**Protein abundance in the cytosolic extract of Bacillus subtilis 168 during exponential growth in minimal medium (1 to 351 of 1054)**

Bacillus subtilis 168 was grown in Belitsky minimal medium and harvested in exponential phase, one hour after plain medium was added as a mock treatment. The cells were broken mechanically, and the cleared extract was digested and measured. Absolute amounts were estimated against a spiked-in set of human standard proteins of known quantity.

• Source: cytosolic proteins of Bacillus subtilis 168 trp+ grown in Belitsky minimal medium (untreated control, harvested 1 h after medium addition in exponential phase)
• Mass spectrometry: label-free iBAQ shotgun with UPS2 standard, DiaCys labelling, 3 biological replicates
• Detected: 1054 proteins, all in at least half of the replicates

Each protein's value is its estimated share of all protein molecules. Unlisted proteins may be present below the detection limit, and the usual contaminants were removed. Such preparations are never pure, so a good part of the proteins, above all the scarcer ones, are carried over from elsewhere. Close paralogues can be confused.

rplL (Large ribosomal subunit protein bL12): 5%; tuf (Elongation factor Tu): 3.2%; hbs (DNA-binding protein HU 1): 2.2%; ahpC (Alkyl hydroperoxide reductase C): 2.1%; mdh (Malate dehydrogenase): 2.1%; hag (Flagellin): 2.1%; rplU (Large ribosomal subunit protein bL21): 1.9%; rpsG (Small ribosomal subunit protein uS7): 1.8%; cspD (Cold shock protein CspD): 1.8%; rpsE (Small ribosomal subunit protein uS5): 1.5%; acpA (Acyl carrier protein): 1.3%; cspB (Cold shock protein CspB): 1.3%; eno (Enolase): 1.2%; ilvC (Ketol-acid reductoisomerase (NADP(+))): 1.2%; icd (Isocitrate dehydrogenase [NADP]): 1%; rpsB (Small ribosomal subunit protein uS2): 1%; rplS (Large ribosomal subunit protein bL19): 0.99%.
fusA (Elongation factor G): 0.99%; rplT (Large ribosomal subunit protein bL20): 0.96%; rpsC (Small ribosomal subunit protein uS3): 0.96%; gapA (Glyceraldehyde-3-phosphate dehydrogenase 1): 0.96%; tig (Trigger factor): 0.95%; rpsP (Small ribosomal subunit protein bS16): 0.95%; tsf (Elongation factor Ts): 0.94%; metE (5-methyltetrahydropteroyltriglutamate--homocysteine methyltransferase): 0.9%; rplJ (Large ribosomal subunit protein uL10): 0.87%; groEL (Chaperonin GroEL): 0.86%; rplA (Large ribosomal subunit protein uL1): 0.86%; rpsM (Small ribosomal subunit protein uS13): 0.81%; aroA (Protein AroA(G)): 0.8%; rpsH (Small ribosomal subunit protein uS8): 0.78%; sodA (Superoxide dismutase [Mn]): 0.75%; rpsD (Small ribosomal subunit protein uS4): 0.75%; ypfD (Small ribosomal subunit protein bS1 homolog): 0.68%.
pdhB (Pyruvate dehydrogenase E1 component subunit beta): 0.68%; serA (D-3-phosphoglycerate dehydrogenase): 0.65%; pdhD (Dihydrolipoyl dehydrogenase): 0.64%; rplV (Large ribosomal subunit protein uL22): 0.62%; rplD (Large ribosomal subunit protein uL4): 0.61%; rpsF (Small ribosomal subunit protein bS6): 0.6%; ylmA (Uncharacterized ABC transporter ATP-binding protein YlmA): 0.59%; rplB (Large ribosomal subunit protein uL2): 0.57%; rplM (Large ribosomal subunit protein uL13): 0.56%; rplE (Large ribosomal subunit protein uL5): 0.56%; leuB (3-isopropylmalate dehydrogenase): 0.55%; groES (Co-chaperonin GroES): 0.53%; rpoA (DNA-directed RNA polymerase subunit alpha): 0.52%; sufC (Vegetative protein 296): 0.52%; mtnK (Methylthioribose kinase): 0.51%; fbaA (Probable fructose-bisphosphate aldolase): 0.49%; grpE (Protein GrpE): 0.47%.
rplP (Large ribosomal subunit protein uL16): 0.46%; yjlC (Uncharacterized protein YjlC): 0.44%; odhB (Dihydrolipoyllysine-residue succinyltransferase component of 2-oxoglutarate dehydrogenase complex): 0.43%; purB (Adenylosuccinate lyase): 0.43%; sat (Sulfate adenylyltransferase): 0.42%; sucC (Succinate--CoA ligase [ADP-forming] subunit beta): 0.42%; glnA (Glutamine synthetase): 0.41%; rpmC (Large ribosomal subunit protein uL29): 0.4%; dnaK (Chaperone protein DnaK): 0.4%; mtnA (Methylthioribose-1-phosphate isomerase): 0.4%; yxjG (Uncharacterized protein YxjG): 0.39%; bdhA ((R,R)-butanediol dehydrogenase): 0.39%; pdhA (Pyruvate dehydrogenase E1 component subunit alpha): 0.38%; atpD (ATP synthase subunit beta): 0.38%; atpA (ATP synthase subunit alpha): 0.38%; glyA (Serine hydroxymethyltransferase): 0.37%; rplW (Large ribosomal subunit protein uL23): 0.37%.
yceD (General stress protein 16U): 0.37%; trxA (Thioredoxin): 0.36%; rplQ (Large ribosomal subunit protein bL17): 0.36%; mtnD (Acireductone dioxygenase): 0.36%; purS (Phosphoribosylformylglycinamidine synthase subunit PurS): 0.36%; ppaC (Manganese-dependent inorganic pyrophosphatase): 0.35%; yxkC (Uncharacterized protein YxkC): 0.34%; tpiA (Triosephosphate isomerase): 0.34%; ptsI (Phosphoenolpyruvate-protein phosphotransferase): 0.34%; guaB (Inosine-5'-monophosphate dehydrogenase): 0.33%; yjlD (NADH dehydrogenase-like protein YjlD): 0.32%; rpsQ (Small ribosomal subunit protein uS17): 0.32%; ptsH (Phosphocarrier protein HPr): 0.31%; aspB (Aspartate aminotransferase): 0.31%; pdhC (Dihydrolipoyllysine-residue acetyltransferase component of pyruvate dehydrogenase complex): 0.3%; gndA (6-phosphogluconate dehydrogenase, NADP(+)-dependent, decarboxylating): 0.3%; tenA (Aminopyrimidine aminohydrolase): 0.3%.
rpsI (Small ribosomal subunit protein uS9): 0.28%; leuA (2-isopropylmalate synthase): 0.28%; tal (Transaldolase): 0.27%; guaA (GMP synthase [glutamine-hydrolyzing]): 0.26%; prsA (Foldase protein PrsA): 0.26%; pgk (Phosphoglycerate kinase): 0.25%; codY (Global transcriptional regulator CodY): 0.25%; purH (Bifunctional purine biosynthesis protein PurH): 0.25%; metQ (Methionine-binding lipoprotein MetQ): 0.24%; rpsO (Small ribosomal subunit protein uS15): 0.24%; citB (Aconitate hydratase A): 0.24%; tpx (Thiol peroxidase): 0.24%; dapH (2,3,4,5-tetrahydropyridine-2,6-dicarboxylate N-acetyltransferase): 0.23%; cysK (Cysteine synthase): 0.23%; ycdA (Uncharacterized lipoprotein YcdA): 0.23%; dps (General stress protein 20U): 0.22%; greA (Transcription elongation factor GreA): 0.22%.
hisI (Histidine biosynthesis bifunctional protein HisIE): 0.22%; hprT (Hypoxanthine-guanine phosphoribosyltransferase): 0.21%; pta (Phosphate acetyltransferase): 0.21%; fabI (Enoyl-[acyl-carrier-protein] reductase [NADH] FabI): 0.21%; tkt (Transketolase): 0.2%; cysJ (Sulfite reductase [NADPH] flavoprotein alpha-component): 0.2%; rplR (Large ribosomal subunit protein uL18): 0.2%; rplC (Large ribosomal subunit protein uL3): 0.2%; sufD (Iron-sulfur cluster assembly protein SufD): 0.2%; hom (Homoserine dehydrogenase): 0.2%; argG (Argininosuccinate synthase): 0.19%; ackA (Acetate kinase): 0.19%; purL (Phosphoribosylformylglycinamidine synthase subunit PurL): 0.18%; gpmI (2,3-bisphosphoglycerate-independent phosphoglycerate mutase): 0.18%; yutI (Putative nitrogen fixation protein YutI): 0.18%; pdxS (Pyridoxal 5'-phosphate synthase subunit PdxS): 0.17%; artP (Arginine-binding extracellular protein ArtP): 0.17%.
srfAB (Surfactin synthase subunit 2): 0.17%; argF (Ornithine carbamoyltransferase): 0.17%; yugI (General stress protein 13): 0.17%; dapA (4-hydroxy-tetrahydrodipicolinate synthase): 0.17%; lutC (Lactate utilization protein C): 0.17%; purC (Phosphoribosylaminoimidazole-succinocarboxamide synthase): 0.16%; infB (Translation initiation factor IF-2): 0.16%; rpoY (DNA-directed RNA polymerase subunit epsilon): 0.16%; thiC (Phosphomethylpyrimidine synthase): 0.16%; atpF (ATP synthase subunit b): 0.16%; pnp (Polyribonucleotide nucleotidyltransferase): 0.16%; aspS (Aspartate--tRNA(Asp/Asn) ligase): 0.16%; atpG (ATP synthase gamma chain): 0.15%; thrC (Threonine synthase): 0.15%; nusA (Transcription termination/antitermination protein NusA): 0.15%; asd (Aspartate-semialdehyde dehydrogenase): 0.15%; rpsJ (Small ribosomal subunit protein uS10): 0.15%.
serB (Phosphoserine phosphatase): 0.15%; clpX (ATP-dependent Clp protease ATP-binding subunit ClpX): 0.15%; cmk (Cytidylate kinase): 0.15%; clpP (ATP-dependent Clp protease proteolytic subunit): 0.15%; purA (Adenylosuccinate synthetase): 0.14%; serC (Phosphoserine aminotransferase): 0.14%; rpsK (Small ribosomal subunit protein uS11): 0.14%; tyrS1 (Tyrosine--tRNA ligase 1): 0.14%; zwf (Glucose-6-phosphate 1-dehydrogenase): 0.13%; gltX (Glutamate--tRNA ligase): 0.13%; lexA (LexA repressor): 0.13%; cysC (Probable adenylyl-sulfate kinase): 0.13%; pyk (Pyruvate kinase): 0.13%; thiG (Thiazole synthase): 0.13%; srfAC (Surfactin synthase subunit 3): 0.13%; purF (Amidophosphoribosyltransferase): 0.13%; aroC (Chorismate synthase): 0.13%.
citZ (Citrate synthase 2): 0.13%; ykwC (Uncharacterized oxidoreductase YkwC): 0.13%; pgi (Glucose-6-phosphate isomerase): 0.13%; rplK (Large ribosomal subunit protein uL11): 0.13%; adk (Adenylate kinase): 0.12%; rpoB (DNA-directed RNA polymerase subunit beta): 0.12%; prs (Ribose-phosphate pyrophosphokinase): 0.12%; ilvH (Acetolactate synthase small subunit): 0.12%; xpt (Xanthine phosphoribosyltransferase): 0.12%; fabG (3-oxoacyl-[acyl-carrier-protein] reductase FabG): 0.12%; odhA (2-oxoglutarate dehydrogenase E1 component): 0.12%; gtaB (UTP--glucose-1-phosphate uridylyltransferase): 0.12%; nadC (Probable nicotinate-nucleotide pyrophosphorylase [carboxylating]): 0.12%; gltA (Glutamate synthase [NADPH] large chain): 0.12%; rpmA (Large ribosomal subunit protein bL27): 0.11%; cysI (Sulfite reductase [NADPH] hemoprotein beta-component): 0.11%; cshA (DEAD-box ATP-dependent RNA helicase CshA): 0.11%.
pgl (6-phosphogluconolactonase): 0.11%; asnS (Asparagine--tRNA ligase): 0.1%; lutB (Lactate utilization protein B): 0.1%; yqjE (Uncharacterized protein YqjE): 0.1%; srfAA (Surfactin synthase subunit 1): 0.1%; leuD (3-isopropylmalate dehydratase small subunit): 0.1%; gatA (Glutamyl-tRNA(Gln) amidotransferase subunit A): 0.1%; wapI (Immunity protein WapI): 0.1%; folD (Bifunctional protein FolD): 0.099%; spoVG (Putative septation protein SpoVG): 0.097%; ilvK (Branched-chain-amino-acid aminotransferase 2): 0.097%; purQ (Phosphoribosylformylglycinamidine synthase subunit PurQ): 0.097%; yvgN (Glyoxal reductase): 0.096%; rpoC (DNA-directed RNA polymerase subunit beta'): 0.095%; cysH (Adenosine 5'-phosphosulfate reductase 1): 0.095%; yqhY (Uncharacterized protein YqhY): 0.094%; hisC (Histidinol-phosphate aminotransferase): 0.092%.
rpsS (Small ribosomal subunit protein uS19): 0.09%, seen in 2 of 3; ilvD (Dihydroxy-acid dehydratase): 0.09%; rplN (Large ribosomal subunit protein uL14): 0.089%; mbl (Cell shape-determining protein Mbl): 0.089%; fumC (Fumarate hydratase class II): 0.088%; rpoE (DNA-directed RNA polymerase subunit delta): 0.085%; cspC (Cold shock protein CspC): 0.085%; ppiB (Peptidyl-prolyl cis-trans isomerase B): 0.084%; sufB (Iron-sulfur cluster assembly protein SufB): 0.084%; yumC (Ferredoxin--NADP reductase 2): 0.084%; ytpR (Putative tRNA-binding protein YtpR): 0.083%; ahpF (NADH dehydrogenase): 0.082%; sdhA (Succinate dehydrogenase flavoprotein subunit): 0.081%; ilvB (Acetolactate synthase large subunit): 0.081%; ndk (Nucleoside diphosphate kinase): 0.081%; lysS (Lysine--tRNA ligase): 0.08%; rpsL (Small ribosomal subunit protein uS12): 0.08%.
purD (Phosphoribosylamine--glycine ligase): 0.079%; ilvA (L-threonine dehydratase biosynthetic IlvA): 0.079%; ssbA (Single-stranded DNA-binding protein A): 0.078%; metI (Cystathionine gamma-synthase/O-acetylhomoserine (thiol)-lyase): 0.076%; gatB (Aspartyl/glutamyl-tRNA(Asn/Gln) amidotransferase subunit B): 0.075%; pyrH (Uridylate kinase): 0.075%; ytsJ (Bifunctional malic/malolactic enzyme): 0.075%; rplO (Large ribosomal subunit protein uL15): 0.074%; yjoA (Uncharacterized protein YjoA): 0.073%; lysC (Aspartokinase 2): 0.071%; metK (S-adenosylmethionine synthase): 0.069%; rplF (Large ribosomal subunit protein uL6): 0.069%; pfkA (ATP-dependent 6-phosphofructokinase): 0.068%; ychF (Ribosome-binding ATPase YchF): 0.068%; abrB (Transition state regulatory protein AbrB): 0.067%; ykaA (UPF0111 protein YkaA): 0.067%; bioK (L-Lysine--8-amino-7-oxononanoate transaminase): 0.066%.
nadE (NH(3)-dependent NAD(+) synthetase): 0.066%; fer (Ferredoxin): 0.065%, seen in 2 of 3; pyc (Pyruvate carboxylase): 0.064%; yceE (Uncharacterized protein YceE): 0.064%; mreB (Cell shape-determining protein MreB): 0.064%; opuAA (Glycine betaine transport ATP-binding protein OpuAA): 0.063%; leuC (3-isopropylmalate dehydratase large subunit): 0.063%; opuAC (Glycine betaine-binding protein OpuAC): 0.062%; ribH (6,7-dimethyl-8-ribityllumazine synthase): 0.062%; rpsR (Small ribosomal subunit protein bS18): 0.061%; yxjH (Uncharacterized protein YxjH): 0.061%; yraA (Putative cysteine protease YraA): 0.061%; rnjB (Ribonuclease J2): 0.061%; rsbW (Serine-protein kinase RsbW): 0.06%; accB (Biotin carboxyl carrier protein of acetyl-CoA carboxylase): 0.06%; gcvH (Glycine cleavage system H protein): 0.06%; ykuJ (Uncharacterized protein YkuJ): 0.059%.
fabL (Enoyl-[acyl-carrier-protein] reductase [NADPH] FabL): 0.058%; yddK (Uncharacterized protein YddK): 0.058%; thrS (Threonine--tRNA ligase 1): 0.058%; yheA (UPF0342 protein YheA): 0.057%; pepT (Peptidase T): 0.057%; apt (Adenine phosphoribosyltransferase): 0.057%; rsbV (Anti-sigma-B factor antagonist): 0.057%; valS (Valine--tRNA ligase): 0.057%; frlB (Fructosamine deglycase FrlB): 0.057%; pyrAA (Carbamoyl phosphate synthase pyrimidine-specific small chain): 0.056%; metG (Methionine--tRNA ligase): 0.056%; nadA (Quinolinate synthase): 0.056%; frr (Ribosome-recycling factor): 0.056%; bioB (Biotin synthase): 0.056%; pyrAB (Carbamoyl phosphate synthase pyrimidine-specific large chain): 0.055%; recA (Protein RecA): 0.055%; yugJ (Probable NADH-dependent butanol dehydrogenase 1): 0.054%.
hisB (Imidazoleglycerol-phosphate dehydratase): 0.054%; yodC (Putative NAD(P)H nitroreductase YodC): 0.053%; speE (Polyamine aminopropyltransferase): 0.053%; menB (1,4-dihydroxy-2-naphthoyl-CoA synthase): 0.052%; ileS (Isoleucine--tRNA ligase): 0.052%; leuS (Leucine--tRNA ligase): 0.052%; metC (Cystathionine beta-lyase MetC): 0.052%; yaaK (Nucleoid-associated protein YaaK): 0.052%; infC (Translation initiation factor IF-3): 0.052%; gltB (Glutamate synthase [NADPH] small chain): 0.051%; brxB (Bacilliredoxin BrxB): 0.051%; rimP (Ribosome maturation factor RimP): 0.051%; ywbC (Uncharacterized protein YwbC): 0.051%; yfmS (Putative sensory transducer protein YfmS): 0.051%; proS (Proline--tRNA ligase): 0.051%; hisG (ATP phosphoribosyltransferase): 0.05%; yqeY (Uncharacterized protein YqeY): 0.05%.
purT (Formate-dependent phosphoribosylglycinamide formyltransferase): 0.049%; yabR (Uncharacterized protein YabR): 0.049%; ftsZ (Cell division protein FtsZ): 0.049%; iolW (scyllo-inositol 2-dehydrogenase (NADP(+)) IolW): 0.049%; yfhC (Putative NAD(P)H nitroreductase YfhC): 0.049%; yceH (Uncharacterized protein YceH): 0.048%; pheT (Phenylalanine--tRNA ligase beta subunit): 0.048%; spo0M (Sporulation-control protein spo0M): 0.048%; ald (Alanine dehydrogenase): 0.047%; ydjE (Uncharacterized sugar kinase YdjE): 0.047%; pyrC (Dihydroorotase): 0.047%; nusG (Transcription termination/antitermination protein NusG): 0.046%; hemAT (Heme-based aerotactic transducer HemAT): 0.046%; argJ (Arginine biosynthesis bifunctional protein ArgJ): 0.046%; pyrR (Bifunctional protein PyrR): 0.045%; hisZ (ATP phosphoribosyltransferase regulatory subunit): 0.044%; pheS (Phenylalanine--tRNA ligase alpha subunit): 0.044%.
sigA (RNA polymerase sigma factor SigA): 0.044%; pepF (Oligopeptidase PepF): 0.044%; pyrG (CTP synthase): 0.044%; hisD (Histidinol dehydrogenase): 0.044%; rnjA (Ribonuclease J1): 0.044%; pyrE (Orotate phosphoribosyltransferase): 0.044%; yqaP (Uncharacterized protein YqaP): 0.043%; yukE (Protein YukE): 0.042%; glmS (Glutamine--fructose-6-phosphate aminotransferase [isomerizing]): 0.042%; atpC (ATP synthase epsilon chain): 0.042%; fabF (3-oxoacyl-[acyl-carrier-protein] synthase 2): 0.041%; hisS (Histidine--tRNA ligase): 0.041%; azoR2 (FMN-dependent NADH:quinone oxidoreductase 2): 0.041%; yneF (UPF0154 protein YneF): 0.041%; ycsD (Uncharacterized protein YcsD): 0.041%, seen in 2 of 3; ctc (General stress protein Ctc): 0.041%; yokG (SPbeta prophage-derived pesticidal crystal protein-like YokG): 0.041%.
fabD (Malonyl CoA-acyl carrier protein transacylase): 0.041%; ytsP (Protein YtsP): 0.041%; ftsH (ATP-dependent zinc metalloprotease FtsH): 0.041%; sunI (Sublancin immunity protein SunI): 0.041%; fabZ (3-hydroxyacyl-[acyl-carrier-protein] dehydratase FabZ): 0.04%; dacA (D-alanyl-D-alanine carboxypeptidase DacA): 0.04%; degU (Transcriptional regulatory protein DegU): 0.04%; aroB (3-dehydroquinate synthase): 0.04%; mtnE (L-glutamine--4-(methylsulfanyl)-2-oxobutanoate aminotransferase): 0.039%; argS (Arginine--tRNA ligase): 0.039%; yxbC (Uncharacterized protein YxbC): 0.039%, seen in 2 of 3; yneT (Uncharacterized protein YneT): 0.039%; yeeI (Probable transcriptional regulatory protein YeeI): 0.039%; efp (Elongation factor P): 0.038%; lipA (Lipoyl synthase): 0.038%; dat (D-alanine aminotransferase): 0.038%; gudB (Cryptic catabolic NAD-specific glutamate dehydrogenase GudB): 0.037%.
pdxT (Pyridoxal 5'-phosphate synthase subunit PdxT): 0.037%; fabHA (Beta-ketoacyl-[acyl-carrier-protein] synthase III 1): 0.037%; gmk (Guanylate kinase): 0.036%; ypwA (Carboxypeptidase 1): 0.036%; yndB (Uncharacterized protein YndB): 0.036%; luxS (S-ribosylhomocysteine lyase): 0.035%; atpH (ATP synthase subunit delta): 0.035%; galE (UDP-glucose 4-epimerase): 0.035%; dltC (D-alanyl carrier protein): 0.035%; yitW (Fe-S protein maturation auxiliary factor YitW): 0.035%; yqeI (Probable RNA-binding protein YqeI): 0.035%; gatC (Glutamyl-tRNA(Gln) amidotransferase subunit C): 0.034%; ddl (D-alanine--D-alanine ligase): 0.034%; glyS (Glycine--tRNA ligase beta subunit): 0.034%; ykpA (Uncharacterized ABC transporter ATP-binding protein YkpA): 0.034%; yybJ (Uncharacterized ABC transporter ATP-binding protein YybJ): 0.034%; upp (Uracil phosphoribosyltransferase): 0.034%.
accC1 (Biotin carboxylase 1): 0.033%; argH (Argininosuccinate lyase): 0.033%; yqzC (Uncharacterized protein YqzC): 0.033%; mtnB (Methylthioribulose-1-phosphate dehydratase): 0.032%; ptsG (PTS system glucose-specific EIICBA component): 0.032%; nudF (ADP-ribose pyrophosphatase): 0.032%; ytxG (UPF0478 protein YtxG): 0.032%; cheW (Chemotaxis protein CheW): 0.032%; kinE (Sporulation kinase E): 0.032%; ridA (2-iminobutanoate/2-iminopropanoate deaminase): 0.031%; tgt (Queuine tRNA-ribosyltransferase): 0.031%.

Ribosomal proteins, elongation factors Tu, G and Ts, the nucleoid protein HU and central metabolic enzymes such as malate dehydrogenase, enolase and GAPDH lead the list, as expected for fast-growing cells. Flagellin ranks high, which fits a motile vegetative population, and the peroxiredoxin AhpC is among the most abundant enzymes. The extract is the cleared whole-cell lysate, so some membrane-associated proteins also appear. Values are each protein's share of the total quantified protein, not amounts per cell.